CD46 Membrane cofactor protein, Bos taurus

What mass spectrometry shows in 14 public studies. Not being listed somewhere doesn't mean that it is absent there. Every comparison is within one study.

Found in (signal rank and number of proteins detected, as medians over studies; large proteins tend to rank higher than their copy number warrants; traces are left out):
milk  rank 160 of 400 (1 study)
sour cream (microbial community with Bos taurus)  rank 160 of 400 (1 study)
peripheral blood lymphocytes  rank 380 of 1900 (1 study)
cottage cheese (microbial community with Bos taurus)  rank 310 of 700 (1 study)
kefir (microbial community with Bos taurus)  rank 240 of 390 (1 study)
Brie cheese (microbial community with Bos taurus)  rank 490 of 1400 (1 study)
yogurt (microbial community with Bos taurus)  rank 400 of 580 (1 study)
granulosa cells  rank 1800 of 4100 (1 study)
submandibular gland  rank 2000 of 3100 (1 study)
myoblasts  rank 2700 of 4800 (1 study)
testis  rank 2600 of 4400 (1 study)

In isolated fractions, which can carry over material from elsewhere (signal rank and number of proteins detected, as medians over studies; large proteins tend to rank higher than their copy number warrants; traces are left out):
milk, extracellular vesicles  rank 43 of 500 (2 studies, 30 to 56)
seminal plasma, extracellular vesicles  rank 100 of 1800 (1 study)
uterine fluid, extracellular vesicles  rank 200 of 1600 (2 studies, 190 to 200)
infant formula, extracellular vesicles  rank 120 of 480 (1 study)
rod outer segments, membranes  rank 340 of 2900 (1 study)
blood serum, filter-retained particles  rank 280 of 1100 (1 study)
heart, mitochondria  rank 970 of 3500 (1 study)